## FTRC – Ferredoxin-thioredoxin reductase catalytic chain, chloroplastic in Glycine max [O49856]

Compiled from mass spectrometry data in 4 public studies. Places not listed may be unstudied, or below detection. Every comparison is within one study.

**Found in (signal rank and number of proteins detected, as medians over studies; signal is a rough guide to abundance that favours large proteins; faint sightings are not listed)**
- leaf	#1000 of 4500 (2 studies, 600 to 1500)
- seed	#2200 of 3500 (1 study)
- alternative protein food	#2700 of 4300 (1 study)